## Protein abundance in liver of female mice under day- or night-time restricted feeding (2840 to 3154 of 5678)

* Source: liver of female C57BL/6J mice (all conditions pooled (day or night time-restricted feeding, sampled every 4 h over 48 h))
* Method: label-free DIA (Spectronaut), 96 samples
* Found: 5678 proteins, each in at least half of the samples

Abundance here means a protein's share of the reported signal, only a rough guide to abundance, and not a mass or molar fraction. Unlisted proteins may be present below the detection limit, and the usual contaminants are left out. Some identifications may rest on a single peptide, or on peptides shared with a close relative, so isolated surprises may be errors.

* Cideb – Lipid transferase CIDEB [O70303] [7 ppm]
* Golga2 – Golgin subfamily A member 2 [Q921M4] [7 ppm]
* Pex7 – Peroxisomal targeting signal 2 receptor [P97865] [6.9 ppm]
* Gnai3 – Guanine nucleotide-binding protein G(i) subunit alpha-3 [Q9DC51] [6.9 ppm]
* Ccdc51 – Mitochondrial potassium channel [Q3URS9] [6.9 ppm]
* Cherp – Calcium homeostasis endoplasmic reticulum protein [Q8CGZ0] [6.9 ppm]
* Tsn – Translin [Q62348] [6.9 ppm]
* Znrd2 – Protein ZNRD2 [P56873] [6.9 ppm]
* Pfdn6 – Prefoldin subunit 6 [Q03958] [6.9 ppm]
* Gnpat – Dihydroxyacetone phosphate acyltransferase [P98192] [6.9 ppm]
* Igfbp4 – Insulin-like growth factor-binding protein 4 [P47879] [6.9 ppm]
* Pfdn1 – Prefoldin subunit 1 [Q9CWM4] [6.9 ppm]
* Mthfs – 5-formyltetrahydrofolate cyclo-ligase [Q9D110] [6.9 ppm]
* Tpm4 – Tropomyosin alpha-4 chain [Q6IRU2] [6.8 ppm]
* Vwf – von Willebrand factor [Q8CIZ8] [6.8 ppm]
* Mtm1 – Myotubularin [Q9Z2C5] [6.8 ppm]
* Mylk3/Mylk4/Mylk2 – Myosin light chain kinase 3 [Q3UIZ8] [6.8 ppm]
* Slc7a2 – Cationic amino acid transporter 2 [P18581] [6.8 ppm]
* Hmga1 – High mobility group protein HMG-I/HMG-Y [P17095] [6.8 ppm]
* Rnf114 – E3 ubiquitin-protein ligase RNF114 [Q9ET26] [6.8 ppm]
* Tmem254 – Transmembrane protein 254 [P0DN89] [6.8 ppm]
* Babam2 – BRISC and BRCA1-A complex member 2 [Q8K3W0] [6.8 ppm]
* Vkorc1l1 – Vitamin K epoxide reductase complex subunit 1-like protein 1 [Q6TEK5] [6.8 ppm]
* Lin7c – Protein lin-7 homolog C [O88952] [6.7 ppm]
* Pex11g – Peroxisomal membrane protein 11C [Q6P6M5] [6.7 ppm]
* Fcgrt – IgG receptor FcRn large subunit p51 [Q61559] [6.7 ppm]
* Nudt16l1 – Tudor-interacting repair regulator protein [Q8VHN8] [6.7 ppm]
* Rasgrp2 – RAS guanyl-releasing protein 2 [Q9QUG9] [6.7 ppm]
* Dnajc19 – Mitochondrial import inner membrane translocase subunit TIM14 [Q9CQV7] [6.7 ppm]
* Mrpl28 – Large ribosomal subunit protein bL28m [Q9D1B9] [6.7 ppm]
* Vps45 – Vacuolar protein sorting-associated protein 45 [P97390] [6.7 ppm]
* Upf2 – Regulator of nonsense transcripts 2 [A2AT37] [6.7 ppm]
* Prpsap2 – Phosphoribosyl pyrophosphate synthase-associated protein 2 [Q8R574] [6.7 ppm]
* Wnk1 – Serine/threonine-protein kinase WNK1 [P83741] [6.7 ppm]
* Rnps1 – RNA-binding protein with serine-rich domain 1 [Q99M28] [6.7 ppm]
* Lipe – Hormone-sensitive lipase [P54310] [6.7 ppm]
* Niban1 – Protein Niban 1 [Q3UW53] [6.7 ppm]
* Ppme1 – Protein phosphatase methylesterase 1 [Q8BVQ5] [6.7 ppm]
* Uba5 – Ubiquitin-like modifier-activating enzyme 5 [Q8VE47] [6.7 ppm]
* Tfb1m – Dimethyladenosine transferase 1, mitochondrial [Q8JZM0] [6.7 ppm]
* Slmap – Sarcolemmal membrane-associated protein [Q3URD3] [6.7 ppm]
* Dpp9 – Dipeptidyl peptidase 9 [Q8BVG4] [6.6 ppm]
* Fcsk – L-fucose kinase [Q7TMC8] [6.6 ppm]
* Tmem19 – Transmembrane protein 19 [Q91W52] [6.6 ppm]
* Srp9 – Signal recognition particle 9 kDa protein [P49962] [6.6 ppm]
* Bccip – BRCA2 and CDKN1A-interacting protein [Q9CWI3] [6.6 ppm]
* Mycbp – c-Myc-binding protein [Q9EQS3] [6.6 ppm]
* Rap1gds1 – Rap1 GTPase-GDP dissociation stimulator 1 [E9Q912] [6.6 ppm]
* Rmnd1 – Required for meiotic nuclear division protein 1 homolog [Q8CI78] [6.6 ppm]
* Ube2g1 – Ubiquitin-conjugating enzyme E2 G1 [P62254] [6.6 ppm]
* Zfyve1 – Zinc finger FYVE domain-containing protein 1 [Q810J8] [6.6 ppm]
* Pgap1 – GPI inositol-deacylase [Q3UUQ7] [6.6 ppm]
* Psmg1 – Proteasome assembly chaperone 1 [Q9JK23] [6.6 ppm]
* Wdr11 – WD repeat-containing protein 11 [Q8K1X1] [6.6 ppm]
* Galk2 – N-acetylgalactosamine kinase [Q68FH4] [6.6 ppm]
* Mospd2 – Motile sperm domain-containing protein 2 [Q9CWP6] [6.6 ppm]
* Exosc6 – Exosome complex component MTR3 [Q8BTW3] [6.6 ppm]
* F10 – Coagulation factor X [O88947] [6.6 ppm]
* Cgnl1 – Cingulin-like protein 1 [Q6AW69] [6.5 ppm]
* Ppp1r21 – Protein phosphatase 1 regulatory subunit 21 [Q3TDD9] [6.5 ppm]
* Timm29 – Mitochondrial import inner membrane translocase subunit Tim29 [Q8BGX2] [6.5 ppm]
* 2900026A02Rik – RIKEN cDNA 2900026A02 gene [A0A1B0GR85] [6.5 ppm]
* Uck1 – Uridine-cytidine kinase 1 [P52623] [6.5 ppm]
* Dctn4 – Dynactin subunit 4 [Q3TQY2] [6.5 ppm]
* Lias – Lipoyl synthase, mitochondrial [Q99M04] [6.5 ppm]
* Pnkp – Bifunctional polynucleotide phosphatase/kinase [Q9JLV6] [6.5 ppm]
* Vars2 – Valine--tRNA ligase, mitochondrial [Q3U2A8] [6.5 ppm]
* Hs1bp3 – HCLS1-binding protein 3 [Q3TC93] [6.5 ppm]
* Pts – 6-pyruvoyl tetrahydrobiopterin synthase [Q9R1Z7] [6.5 ppm]
* Arfgef1 – Brefeldin A-inhibited guanine nucleotide-exchange protein 1 [G3X9K3] [6.5 ppm]
* Dis3l2 – DIS3-like exonuclease 2 [Q8CI75] [6.5 ppm]
* Slc16a1 – Monocarboxylate transporter 1 [P53986] [6.5 ppm]
* Lamtor1 – Ragulator complex protein LAMTOR1 [Q9CQ22] [6.5 ppm]
* Phyhip – Phytanoyl-CoA hydroxylase-interacting protein [Q8K0S0] [6.5 ppm]
* Mrps24 – Small ribosomal subunit protein uS3m [Q9CQV5] [6.5 ppm]
* Aimp2 – Aminoacyl tRNA synthase complex-interacting multifunctional protein 2 [Q8R010] [6.4 ppm]
* Odr4 – Protein odr-4 homolog [Q4PJX1] [6.4 ppm]
* Mgst3 – Glutathione S-transferase 3, mitochondrial [Q9CPU4] [6.4 ppm]
* Lmf2 – Lipase maturation factor 2 [Q8C3X8] [6.4 ppm]
* Mrps17 – Small ribosomal subunit protein uS17m [Q9CQE3] [6.4 ppm]
* Mrpl3 – Large ribosomal subunit protein uL3m [Q99N95] [6.4 ppm]
* Nxf1 – Nuclear RNA export factor 1 [Q99JX7] [6.4 ppm]
* Sart1 – U4/U6.U5 tri-snRNP-associated protein 1 [Q9Z315] [6.4 ppm]
* Mrps12 – Small ribosomal subunit protein uS12m [O35680] [6.3 ppm]
* Exoc4 – Exocyst complex component 4 [O35382] [6.3 ppm]
* Ermp1 – Endoplasmic reticulum metallopeptidase 1 [Q3UVK0] [6.3 ppm]
* Use1 – Vesicle transport protein USE1 [Q9CQ56] [6.3 ppm]
* Rasip1 – Ras-interacting protein 1 [Q3U0S6] [6.3 ppm]
* Abcg5 – ATP-binding cassette sub-family G member 5 [Q99PE8] [6.3 ppm]
* Trmt10c – tRNA methyltransferase 10 homolog C [Q3UFY8] [6.3 ppm]
* Casp7 – Caspase-7 [P97864] [6.3 ppm]
* Vps13a – Intermembrane lipid transfer protein VPS13A [Q5H8C4] [6.3 ppm]
* Pde12 – 2',5'-phosphodiesterase 12 [Q3TIU4] [6.3 ppm]
* Ube4b – Ubiquitin conjugation factor E4 B [Q9ES00] [6.3 ppm]
* Romo1 – Reactive oxygen species modulator 1 [P60603] [6.3 ppm]
* Timm23 – Mitochondrial import inner membrane translocase subunit Tim23 [Q9WTQ8] [6.3 ppm]
* Bnip1 – Vesicle transport protein SEC20 [Q6QD59] [6.3 ppm]
* Abcf3 – ATP-binding cassette sub-family F member 3 [Q8K268] [6.3 ppm]
* Prkaa1 – 5'-AMP-activated protein kinase catalytic subunit alpha-1 [Q5EG47] [6.3 ppm]
* Slc16a10 – Monocarboxylate transporter 10 [Q3U9N9] [6.3 ppm]
* Cask – Peripheral plasma membrane protein CASK [B9EJ23] [6.3 ppm]
* Sod3 – Extracellular superoxide dismutase [Cu-Zn] [O09164] [6.3 ppm]
* Neu1 – Sialidase-1 [O35657] [6.3 ppm]
* Gosr1 – Golgi SNAP receptor complex member 1 [O88630] [6.3 ppm]
* Plcg1 – 1-phosphatidylinositol 4,5-bisphosphate phosphodiesterase gamma-1 [Q62077] [6.2 ppm]
* Nherf2 – Na(+)/H(+) exchange regulatory cofactor NHE-RF2 [Q9JHL1] [6.2 ppm]
* Usp19 – Ubiquitin carboxyl-terminal hydrolase 19 [A0A0A6YWX1] [6.2 ppm]
* Kank1 – KN motif and ankyrin repeat domains 1 [E9Q238] [6.2 ppm]
* Scfd2 – Sec1 family domain-containing protein 2 [Q8BTY8] [6.2 ppm]
* Oasl1 – 2'-5'-oligoadenylate synthase-like protein 1 [Q8VI94] [6.2 ppm]
* Bin1 – Myc box-dependent-interacting protein 1 [O08539] [6.2 ppm]
* Gopc – Golgi-associated PDZ and coiled-coil motif-containing protein [Q8BH60] [6.2 ppm]
* Pi4k2a – Phosphatidylinositol 4-kinase type 2-alpha [Q2TBE6] [6.2 ppm]
* Slco2b1 – Solute carrier organic anion transporter family member 2B1 [Q8BXB6] [6.2 ppm]
* Bclaf1 – Bcl-2-associated transcription factor 1 [Q8K019] [6.2 ppm]
* Ubr1 – E3 ubiquitin-protein ligase UBR1 [O70481] [6.2 ppm]
* Fuom – Fucose mutarotase [Q8R2K1] [6.2 ppm]
* Gvin1 – Interferon-induced very large GTPase 1 [Q80SU7] [6.2 ppm]
* Capg – Macrophage-capping protein [Q3UJ44] [6.2 ppm]
* Dnajc1 – DnaJ homolog subfamily C member 1 [Q61712] [6.2 ppm]
* Efr3a – Protein EFR3 homolog A [Q8BG67] [6.2 ppm]
* Pef1 – Peflin [Q8BFY6] [6.1 ppm]
* Nemf – Ribosome quality control complex subunit NEMF [Q8CCP0] [6.1 ppm]
* Tex2 – Testis-expressed protein 2 [Q6ZPJ0] [6.1 ppm]
* Elp3 – Elongator complex protein 3 [Q9CZX0] [6.1 ppm]
* Safb – Scaffold attachment factor B1 [D3YXK2] [6.1 ppm]
* Mtus1 – Microtubule-associated tumor suppressor 1 homolog [Q5HZI1] [6.1 ppm]
* Zbtb20 – Zinc finger and BTB domain-containing protein 20 [Q8K0L9] [6.1 ppm]
* Mrpl24 – Large ribosomal subunit protein uL24m [Q9CQ06] [6.1 ppm]
* Washc4 – WASH complex subunit 4 [Q3UMB9] [6.1 ppm]
* Ldhb – L-lactate dehydrogenase B chain [P16125] [6.1 ppm]
* Synj1 – Synaptojanin-1 [Q8CHC4] [6.1 ppm]
* Snap47 – Synaptosomal-associated protein 47 [Q8R570] [6.1 ppm]
* Tap1 – Antigen peptide transporter 1 [P21958] [6.1 ppm]
* Ripk1 – Receptor-interacting serine/threonine-protein kinase 1 [Q60855] [6.1 ppm]
* Gprin3 – G protein-regulated inducer of neurite outgrowth 3 [Q8BWS5] [6.1 ppm]
* Eny2 – Transcription and mRNA export factor ENY2 [Q9JIX0] [6.1 ppm]
* Zfr – Zinc finger RNA-binding protein [O88532] [6.1 ppm]
* Sigirr – Single Ig IL-1-related receptor [Q9JLZ8] [6.1 ppm]
* Dhx29 – ATP-dependent RNA helicase DHX29 [Q6PGC1] [6.1 ppm]
* Prmt1 – Protein arginine N-methyltransferase 1 [Q9JIF0] [6.1 ppm]
* Vamp8 – Vesicle-associated membrane protein 8 [O70404] [6.1 ppm]
* Phldb2 – Pleckstrin homology-like domain family B member 2 [Q8K1N2] [6.1 ppm]
* Syvn1 – E3 ubiquitin-protein ligase synoviolin [Q9DBY1] [6 ppm]
* Arvcf – Splicing regulator ARVCF [P98203] [6 ppm]
* Ada – Adenosine deaminase [P03958] [6 ppm]
* Gripap1 – GRIP1 associated protein 1 [A2AEW8] [6 ppm]
* Rhog – Rho-related GTP-binding protein RhoG [P84096] [6 ppm]
* Nid2 – Nidogen-2 [O88322] [6 ppm]
* Acnat2 – Acyl-coenzyme A amino acid N-acyltransferase 2 [Q8BGG9] [6 ppm]
* Nat10 – RNA cytidine acetyltransferase [Q8K224] [6 ppm]
* Pard3 – Partitioning defective 3 homolog [Q99NH2] [6 ppm]
* Ints4 – Integrator complex subunit 4 [Q8CIM8] [6 ppm]
* Csf1r – Macrophage colony-stimulating factor 1 receptor [P09581] [6 ppm]
* Tsg101 – Tumor susceptibility gene 101 protein [Q61187] [6 ppm]
* Mrps2 – Small ribosomal subunit protein uS2m [Q924T2] [6 ppm]
* Rexo2 – Oligoribonuclease, mitochondrial [Q9D8S4] [6 ppm]
* Ubr2 – E3 ubiquitin-protein ligase UBR2 [Q6WKZ8] [6 ppm]
* Hk1 – Hexokinase-1 [P17710] [6 ppm]
* Rps6kb2 – Ribosomal protein S6 kinase beta-2 [Q9Z1M4] [6 ppm]
* Myo1d – Unconventional myosin-Id [Q5SYD0] [5.9 ppm]
* Trip11 – Thyroid hormone receptor interactor 11 [E9Q512] [5.9 ppm]
* Uap1l1 – UDP-N-acetylhexosamine pyrophosphorylase-like protein 1 [Q3TW96] [5.9 ppm]
* Jak1 – Tyrosine-protein kinase [B1ASP2] [5.9 ppm]
* Tns3 – Tensin-3 [Q5SSZ5] [5.9 ppm]
* Mrpl10 – Large ribosomal subunit protein uL10m [Q3TBW2] [5.9 ppm]
* Oxa1l – Mitochondrial inner membrane protein OXA1L [Q8BGA9] [5.9 ppm]
* Atp6v1c1 – V-type proton ATPase subunit C 1 [Q9Z1G3] [5.9 ppm]
* Stk4 – Serine/threonine-protein kinase 4 [Q9JI11] [5.9 ppm]
* Snrpd1 – Small nuclear ribonucleoprotein Sm D1 [P62315] [5.9 ppm]
* Vbp1 – Prefoldin subunit 3 [P61759] [5.9 ppm]
* Itgal – Integrin alpha-L [P24063] [5.9 ppm]
* Apol9b – Apolipoprotein L 9b [Q8C7I4] [5.9 ppm]
* Pgpep1 – Pyroglutamyl-peptidase 1 [Q9ESW8] [5.9 ppm]
* Memo1 – Protein MEMO1 [Q91VH6] [5.9 ppm]
* Llgl2 – LLGL scribble cell polarity complex component 2 [Q3TJ91] [5.9 ppm]
* Abhd3 – Phospholipase ABHD3 [Q91ZH7] [5.9 ppm]
* Mpdz – Multiple PDZ domain protein [Q8VBX6] [5.8 ppm]
* Derl3 – Derlin-3 [Q9D8K3] [5.8 ppm]
* Ngly1 – Peptide-N(4)-(N-acetyl-beta-glucosaminyl)asparagine amidase [Q9JI78] [5.8 ppm]
* Nmnat3 – Nicotinamide/nicotinic acid mononucleotide adenylyltransferase 3 [Q99JR6] [5.8 ppm]
* Hcls1 – Hematopoietic lineage cell-specific protein [P49710] [5.8 ppm]
* Rhob – Rho-related GTP-binding protein RhoB [P62746] [5.8 ppm]
* Ctsl – Procathepsin L [P06797] [5.8 ppm]
* Osbpl8 – Oxysterol-binding protein-related protein 8 [B9EJ86] [5.8 ppm]
* Cyrib – CYFIP-related Rac1 interactor B [Q921M7] [5.8 ppm]
* Hdac2 – Histone deacetylase 2 [P70288] [5.8 ppm]
* Dtnb – Dystrobrevin beta [O70585] [5.7 ppm]
* Gigyf2 – GRB10-interacting GYF protein 2 [Q6Y7W8] [5.7 ppm]
* Acot11 – Acyl-coenzyme A thioesterase 11 [Q8VHQ9] [5.7 ppm]
* Igf2r – Cation-independent mannose-6-phosphate receptor [Q07113] [5.7 ppm]
* Cops5 – COP9 signalosome complex subunit 5 [O35864] [5.7 ppm]
* Elovl1 – Very long chain fatty acid elongase 1 [Q9JLJ5] [5.7 ppm]
* Commd2 – COMM domain-containing protein 2 [Q8BXC6] [5.7 ppm]
* Arpp19 – cAMP-regulated phosphoprotein 19 [P56212] [5.7 ppm]
* Babam1 – BRISC and BRCA1-A complex member 1 [Q3UI43] [5.7 ppm]
* Hmox1 – Heme oxygenase 1 [P14901] [5.7 ppm]
* Nup214 – Nuclear pore complex protein Nup214 [Q80U93] [5.7 ppm]
* Ap1s1 – AP-1 complex subunit sigma-1A [P61967] [5.7 ppm]
* Ppp5c – Serine/threonine-protein phosphatase 5 [Q60676] [5.7 ppm]
* Mrps15 – Small ribosomal subunit protein uS15m [Q9DC71] [5.7 ppm]
* Map2k4 – Dual specificity mitogen-activated protein kinase kinase 4 [P47809] [5.7 ppm]
* Iba57 – Iron-sulfur cluster assembly factor IBA57, mitochondrial [Q8CAK1] [5.7 ppm]
* Dennd4c – DENN domain-containing protein 4C [A6H8H2] [5.7 ppm]
* Lama5 – Laminin subunit alpha-5 [Q61001] [5.7 ppm]
* Rbm19 – Probable RNA-binding protein 19 [Q8R3C6] [5.7 ppm]
* Galns – N-acetylgalactosamine-6-sulfatase [Q571E4] [5.7 ppm]
* Hmgb3 – High mobility group protein B3 [O54879] [5.7 ppm]
* Rsl1d1 – Ribosomal L1 domain-containing protein 1 [Q8BVY0] [5.7 ppm]
* Eif2b1 – Translation initiation factor eIF2B subunit alpha [Q99LC8] [5.7 ppm]
* Eif4g3 – Eukaryotic translation initiation factor 4 gamma, 3 [A0A0R4J112] [5.7 ppm]
* Ifit1 – Antiviral innate immune response effector IFIT1 [Q64282] [5.7 ppm]
* Heatr5b – HEAT repeat-containing protein 5B [Q8C547] [5.7 ppm]
* Stat6 – Signal transducer and transcription activator 6 [P52633] [5.7 ppm]
* Mrpl22 – Large ribosomal subunit protein uL22m [Q8BU88] [5.6 ppm]
* Ap3s1 – AP-3 complex subunit sigma-1 [Q9DCR2] [5.6 ppm]
* Aamdc – Mth938 domain-containing protein [Q8R0P4] [5.6 ppm]
* Rabgap1 – Rab GTPase-activating protein 1 [A2AWA9] [5.6 ppm]
* Gas2 – Growth arrest-specific protein 2 [P11862] [5.6 ppm]
* Lrrc57 – Leucine-rich repeat-containing protein 57 [Q9D1G5] [5.6 ppm]
* Cnot9 – CCR4-NOT transcription complex subunit 9 [Q9JKY0] [5.6 ppm]
* Cdkn2c – Cyclin-dependent kinase 4 inhibitor C [Q60772] [5.6 ppm]
* Ankhd1 – Ankyrin repeat and KH domain containing 1 [E9PUR0] [5.6 ppm]
* Agfg2 – Arf-GAP domain and FG repeat-containing protein 2 [Q80WC7] [5.6 ppm]
* M6pr – Cation-dependent mannose-6-phosphate receptor [P24668] [5.6 ppm]
* Cog5 – Conserved oligomeric Golgi complex subunit 5 [Q8C0L8] [5.6 ppm]
* Wrnip1 – ATPase WRNIP1 [Q91XU0] [5.6 ppm]
* Ube3c – Ubiquitin-protein ligase E3C [Q80U95] [5.6 ppm]
* Prkra – Interferon-inducible double-stranded RNA-dependent protein kinase activator A [Q9WTX2] [5.6 ppm]
* Armt1 – Damage-control phosphatase ARMT1 [A6H630] [5.6 ppm]
* Ltn1 – E3 ubiquitin-protein ligase listerin [Q6A009] [5.6 ppm]
* Slain2 – SLAIN motif-containing protein 2 [Q8CI08] [5.6 ppm]
* Ptpn23 – Tyrosine-protein phosphatase non-receptor type 23 [Q6PB44] [5.6 ppm]
* Rap2b – Ras-related protein Rap-2b [P61226] [5.6 ppm]
* Wipi2 – WD repeat domain phosphoinositide-interacting protein 2 [Q80W47] [5.6 ppm]
* Syngr2 – Synaptogyrin-2 [O55101] [5.6 ppm]
* Hamp – Hepcidin [Q9EQ21] [5.6 ppm]
* Smad2 – Mothers against decapentaplegic homolog 2 [Q62432] [5.6 ppm]
* Plscr3 – Phospholipid scramblase 3 [Q9JIZ9] [5.6 ppm]
* Tstd1 – Thiosulfate sulfurtransferase (rhodanese)-like domain containing 1 [E9PY03] [5.6 ppm]
* Pkn1 – Serine/threonine-protein kinase N1 [P70268] [5.5 ppm]
* Fhip2a – FHF complex subunit HOOK interacting protein 2A [Q8CDM8] [5.5 ppm]
* Acsl3 – Fatty acid CoA ligase Acsl3 [Q9CZW4] [5.5 ppm]
* Fam83h – Protein FAM83H [Q148V8] [5.5 ppm]
* Rxra – Retinoic acid receptor RXR-alpha [P28700] [5.5 ppm]
* Msrb2 – Methionine-R-sulfoxide reductase B2, mitochondrial [Q78J03] [5.5 ppm]
* Snrnp40 – U5 small nuclear ribonucleoprotein 40 kDa protein [Q6PE01] [5.5 ppm]
* Elovl2 – Very long chain fatty acid elongase 2 [Q9JLJ4] [5.5 ppm]
* Nudt14 – Uridine diphosphate glucose pyrophosphatase NUDT14 [Q9D142] [5.5 ppm]
* Parp3 – Protein mono-ADP-ribosyltransferase PARP3 [Q3ULW8] [5.5 ppm]
* Ppfibp2 – Liprin-beta-2 [O35711] [5.5 ppm]
* Scyl1 – N-terminal kinase-like protein [Q9EQC5] [5.5 ppm]
* Fam91a1 – Protein FAM91A1 [Q3UVG3] [5.5 ppm]
* Lancl2 – LanC-like protein 2 [Q9JJK2] [5.5 ppm]
* Lrrfip2 – Leucine-rich repeat flightless-interacting protein 2 [A0A0G2JEP4] [5.5 ppm]
* C4bpa – C4b-binding protein [P08607] [5.5 ppm]
* Msto1 – Protein misato homolog 1 [Q2YDW2] [5.5 ppm]
* Nub1 – NEDD8 ultimate buster 1 [P54729] [5.5 ppm]
* Aifm2 – Ferroptosis suppressor protein 1 [Q8BUE4] [5.5 ppm]
* Dpy19l1 – Protein C-mannosyl-transferase DPY19L1 [A6X919] [5.5 ppm]
* Csnk1d – Casein kinase I isoform delta [Q9DC28] [5.4 ppm]
* Get4 – Golgi to ER traffic protein 4 homolog [Q9D1H7] [5.4 ppm]
* Ubr3 – E3 ubiquitin-protein ligase UBR3 [Q5U430] [5.4 ppm]
* Nup160 – Nuclear pore complex protein Nup160 [Q9Z0W3] [5.4 ppm]
* Ifi204 – Interferon-activable protein 204 [P0DOV2] [5.4 ppm]
* Baz1b – Tyrosine-protein kinase BAZ1B [Q9Z277] [5.4 ppm]
* Prkcd – Protein kinase C delta type [P28867] [5.4 ppm]
* Fn3krp – Ketosamine-3-kinase [Q8K274] [5.4 ppm]
* Cert1 – Ceramide transfer protein [Q9EQG9] [5.4 ppm]
* Naa25 – N-alpha-acetyltransferase 25, NatB auxiliary subunit [Q8BWZ3] [5.4 ppm]
* Ywhah – 14-3-3 protein eta [P68510] [5.4 ppm]
* Trappc11 – Trafficking protein particle complex subunit 11 [B2RXC1] [5.4 ppm]
* Fbxo6 – F-box only protein 6 [Q9QZN4] [5.4 ppm]
* Pigs – GPI-anchor transamidase component PIGS [Q6PD26] [5.4 ppm]
* Add3 – Class II aldolase/adducin N-terminal domain-containing protein [Q3UNK1] [5.4 ppm]
* Maip1 – m-AAA protease-interacting protein 1, mitochondrial [Q8BHE8] [5.4 ppm]
* Golim4 – Golgi integral membrane protein 4 [D3YVW2] [5.4 ppm]
* Parp14 – Protein mono-ADP-ribosyltransferase PARP14 [Q2EMV9] [5.4 ppm]
* Thoc5 – THO complex subunit 5 homolog [Q8BKT7] [5.4 ppm]
* Tbcb – Tubulin-folding cofactor B [Q9D1E6] [5.4 ppm]
* Epb41l5 – Band 4.1-like protein 5 [Q8BGS1] [5.4 ppm]
* Nudcd2 – NudC domain-containing protein 2 [Q9CQ48] [5.4 ppm]
* Dennd5b – DENN domain-containing protein 5B [A2RSQ0] [5.4 ppm]
* Isca2 – Iron-sulfur cluster assembly 2 homolog, mitochondrial [Q9DCB8] [5.4 ppm]
* Tra2b – Transformer-2 protein homolog beta [P62996] [5.4 ppm]
* Fam98c – Family with sequence similarity 98, member C [E9PYD1] [5.3 ppm]
* Arhgap17 – Rho GTPase-activating protein 17 [Q3UIA2] [5.3 ppm]
* Ktn1 – Kinectin [Q61595] [5.3 ppm]
* Ctif – CBP80/20-dependent translation initiation factor [E9Q1U6] [5.3 ppm]
* Eng – Endoglin [Q63961] [5.3 ppm]
* Cast – Calpastatin [P51125] [5.3 ppm]
* Prox1 – Prospero homeobox protein 1 [P48437] [5.3 ppm]
* Wdr13 – WD repeat-containing protein 13 [Q91V09] [5.3 ppm]
* Mrps21 – Small ribosomal subunit protein bS21m [P58059] [5.3 ppm]
* Ankrd28 – Serine/threonine-protein phosphatase 6 regulatory ankyrin repeat subunit A [Q505D1] [5.3 ppm]
* Nid1 – Nidogen-1 [P10493] [5.3 ppm]
* Rbm17 – Splicing factor 45 [Q8JZX4] [5.3 ppm]
* Prpf40a – Pre-mRNA-processing factor 40 homolog A [Q9R1C7] [5.3 ppm]
* Skic8 – Superkiller complex protein 8 [Q9ERF3] [5.3 ppm]
* Klkb1 – Plasma kallikrein [P26262] [5.3 ppm]
* Mrpl53 – Large ribosomal subunit protein mL53 [Q9D1H8] [5.3 ppm]
* Alg2 – Alpha-1,3/1,6-mannosyltransferase ALG2 [Q9DBE8] [5.3 ppm]
* Atg4b – Cysteine protease [A0A0R4J065] [5.3 ppm]
* Stat5b – Signal transducer and activator of transcription 5B [P42232] [5.3 ppm]
* Nasp – Nuclear autoantigenic sperm protein [Q99MD9] [5.3 ppm]
* Farp2 – FERM, ARHGEF and pleckstrin domain-containing protein 2 [Q91VS8] [5.3 ppm]
* Gpatch2 – G patch domain-containing protein 2 [Q7TQC7] [5.3 ppm]
* Ube2r2 – Ubiquitin-conjugating enzyme E2 R2 [Q6ZWZ2] [5.3 ppm]
* Fhit – Bis(5'-adenosyl)-triphosphatase [O89106] [5.3 ppm]
* Nubp2 – Cytosolic Fe-S cluster assembly factor NUBP2 [Q9R061] [5.3 ppm]
* Fxr2 – Agenet-like domain-containing protein [Q3TA75] [5.3 ppm]
* Ints1 – Integrator complex subunit 1 [Q6P4S8] [5.3 ppm]
* Scamp1 – Secretory carrier-associated membrane protein 1 [Q8K021] [5.2 ppm]
* Sult1c2 – Sulfotransferase 1C2 [Q9D939] [5.2 ppm]
* Rbm15 – RNA-binding protein 15 [Q0VBL3] [5.2 ppm]